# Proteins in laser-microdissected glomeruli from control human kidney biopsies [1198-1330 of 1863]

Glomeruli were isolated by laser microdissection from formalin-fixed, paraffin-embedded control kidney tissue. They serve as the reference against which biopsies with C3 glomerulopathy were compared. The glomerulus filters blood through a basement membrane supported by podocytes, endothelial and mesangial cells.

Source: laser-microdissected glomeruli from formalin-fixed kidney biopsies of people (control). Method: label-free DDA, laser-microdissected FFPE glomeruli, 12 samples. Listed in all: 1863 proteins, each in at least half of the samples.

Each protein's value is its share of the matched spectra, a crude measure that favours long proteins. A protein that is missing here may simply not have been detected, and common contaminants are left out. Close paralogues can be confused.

| rank | gene | amount (%) | seen in |
| --- | --- | --- | --- |
| 1198 | NQO2 | 0.013 | 8/12 |
| 1199 | ARHGEF17 | 0.013 | 11/12 |
| 1200 | DDX6 | 0.013 | 11/12 |
| 1201 | SNRPE | 0.013 | 12/12 |
| 1202 | CD34 | 0.013 | 12/12 |
| 1203 | SPCS2 | 0.013 | 12/12 |
| 1204 | POGLUT3 | 0.013 | 12/12 |
| 1205 | CDS2 | 0.013 | 11/12 |
| 1206 | HSDL2 | 0.013 | 11/12 |
| 1207 | SNRPGP15/SNRPG | 0.013 | 12/12 |
| 1208 | SORBS1 | 0.013 | 12/12 |
| 1209 | PFN2 | 0.013 | 12/12 |
| 1210 | PSMD13 | 0.013 | 11/12 |
| 1211 | PFDN2 | 0.013 | 12/12 |
| 1212 | DEFA1/DEFA3 | 0.013 | 12/12 |
| 1213 | ATP1B3 | 0.013 | 10/12 |
| 1214 | LAMP2 | 0.013 | 11/12 |
| 1215 | GSTT1 | 0.013 | 9/12 |
| 1216 | SRSF2/SRSF8 | 0.013 | 12/12 |
| 1217 | PSMD7 | 0.013 | 9/12 |
| 1218 | SEPTIN10 | 0.013 | 12/12 |
| 1219 | C8G | 0.013 | 10/12 |
| 1220 | TWF2 | 0.013 | 11/12 |
| 1221 | AGMAT | 0.013 | 8/12 |
| 1222 | PXDN | 0.013 | 7/12 |
| 1223 | DDC | 0.013 | 8/12 |
| 1224 | SSR4 | 0.013 | 11/12 |
| 1225 | DNPH1 | 0.013 | 11/12 |
| 1226 | COPZ1 | 0.013 | 11/12 |
| 1227 | PGM1 | 0.013 | 9/12 |
| 1228 | TXNL1 | 0.013 | 12/12 |
| 1229 | SEC61B | 0.013 | 12/12 |
| 1230 | GBP1/GBP3 | 0.013 | 10/12 |
| 1231 | SF1 | 0.013 | 12/12 |
| 1232 | DYNC1LI1 | 0.013 | 11/12 |
| 1233 | ERLIN1/ERLIN2 | 0.013 | 11/12 |
| 1234 | ROCK2 | 0.013 | 11/12 |
| 1235 | COASY | 0.012 | 11/12 |
| 1236 | PARP1 | 0.012 | 10/12 |
| 1237 | DUSP3 | 0.012 | 12/12 |
| 1238 | SNRPD1 | 0.012 | 12/12 |
| 1239 | VTI1A | 0.012 | 11/12 |
| 1240 | RUVBL2 | 0.012 | 11/12 |
| 1241 | FABP3 | 0.012 | 11/12 |
| 1242 | RPRD1B | 0.012 | 12/12 |
| 1243 | AFDN | 0.012 | 10/12 |
| 1244 | ATP5F1D | 0.012 | 10/12 |
| 1245 | SPR | 0.012 | 11/12 |
| 1246 | SLC25A24 | 0.012 | 11/12 |
| 1247 | MCAM | 0.012 | 10/12 |
| 1248 | FKBP2 | 0.012 | 12/12 |
| 1249 | SNX6 | 0.012 | 11/12 |
| 1250 | IVD | 0.012 | 11/12 |
| 1251 | TMED2 | 0.012 | 12/12 |
| 1252 | CLIC2 | 0.012 | 11/12 |
| 1253 | SURF4 | 0.012 | 11/12 |
| 1254 | TPR | 0.012 | 12/12 |
| 1255 | CCAR2 | 0.012 | 12/12 |
| 1256 | SWAP70 | 0.012 | 10/12 |
| 1257 | C8B | 0.012 | 10/12 |
| 1258 | CYC1 | 0.012 | 11/12 |
| 1259 | GPRC5A | 0.012 | 12/12 |
| 1260 | PON2 | 0.012 | 11/12 |
| 1261 | IGFBP7 | 0.012 | 11/12 |
| 1262 | EPS8L2 | 0.012 | 10/12 |
| 1263 | SH3BGRL3 | 0.012 | 10/12 |
| 1264 | NT5C | 0.012 | 11/12 |
| 1265 | MTAP | 0.012 | 12/12 |
| 1266 | RAB11FIP1/RAB11FIP2 | 0.012 | 12/12 |
| 1267 | RHOC | 0.012 | 12/12 |
| 1268 | MFGE8 | 0.012 | 10/12 |
| 1269 | FKBP5 | 0.012 | 10/12 |
| 1270 | GNAI3 | 0.012 | 12/12 |
| 1271 | CD151 | 0.012 | 11/12 |
| 1272 | NUDT21 | 0.012 | 10/12 |
| 1273 | VAMP5 | 0.012 | 12/12 |
| 1274 | UQCRH | 0.012 | 12/12 |
| 1275 | CD47 | 0.012 | 11/12 |
| 1276 | SRP9 | 0.012 | 12/12 |
| 1277 | SNRPD3 | 0.011 | 12/12 |
| 1278 | ATL3 | 0.011 | 10/12 |
| 1279 | PSMD3 | 0.011 | 11/12 |
| 1280 | RBPMS | 0.011 | 11/12 |
| 1281 | HSPA6/HSPA7 | 0.011 | 12/12 |
| 1282 | APEH | 0.011 | 10/12 |
| 1283 | TST | 0.011 | 10/12 |
| 1284 | GYG1 | 0.011 | 10/12 |
| 1285 | TMX4 | 0.011 | 12/12 |
| 1286 | GGCT | 0.011 | 10/12 |
| 1287 | CPM | 0.011 | 9/12 |
| 1288 | ROCK1 | 0.011 | 10/12 |
| 1289 | VAPB | 0.011 | 11/12 |
| 1290 | NDUFA10 | 0.011 | 10/12 |
| 1291 | DAZAP1 | 0.011 | 11/12 |
| 1292 | BST2 | 0.011 | 11/12 |
| 1293 | TOLLIP | 0.011 | 12/12 |
| 1294 | CYB5B | 0.011 | 11/12 |
| 1295 | ALDH1B1 | 0.011 | 7/12 |
| 1296 | FAHD1 | 0.011 | 10/12 |
| 1297 | ADK | 0.011 | 11/12 |
| 1298 | WDR13 | 0.011 | 11/12 |
| 1299 | RPL36A/RPL36AL | 0.011 | 12/12 |
| 1300 | ADRM1 | 0.011 | 12/12 |
| 1301 | GATD3 | 0.011 | 12/12 |
| 1302 | CAV3/CAV1 | 0.011 | 10/12 |
| 1303 | IFITM1/IFITM3 | 0.011 | 11/12 |
| 1304 | CSNK2B | 0.011 | 9/12 |
| 1305 | SEC24C | 0.011 | 11/12 |
| 1306 | LARS1 | 0.011 | 9/12 |
| 1307 | LRPPRC | 0.011 | 7/12 |
| 1308 | CALB1/CALB2 | 0.011 | 10/12 |
| 1309 | NME3 | 0.011 | 10/12 |
| 1310 | TMEM109 | 0.011 | 11/12 |
| 1311 | EIF3I | 0.011 | 11/12 |
| 1312 | APOD | 0.011 | 12/12 |
| 1313 | MPO | 0.011 | 9/12 |
| 1314 | EIF3D | 0.011 | 11/12 |
| 1315 | ARFIP1 | 0.011 | 11/12 |
| 1316 | GPD2 | 0.011 | 11/12 |
| 1317 | GGACT | 0.011 | 11/12 |
| 1318 | WFS1 | 0.011 | 11/12 |
| 1319 | ARG1 | 0.011 | 10/12 |
| 1320 | PPA2 | 0.011 | 11/12 |
| 1321 | NRAS/HRAS/KRAS | 0.01 | 11/12 |
| 1322 | ESAM | 0.01 | 9/12 |
| 1323 | TSG101 | 0.01 | 12/12 |
| 1324 | NRP1 | 0.01 | 10/12 |
| 1325 | LPCAT2 | 0.01 | 11/12 |
| 1326 | SCAMP3 | 0.01 | 10/12 |
| 1327 | QKI | 0.01 | 11/12 |
| 1328 | ALYREF | 0.01 | 11/12 |
| 1329 | KBTBD11 | 0.01 | 10/12 |
| 1330 | LPA | 0.01 | 9/12 |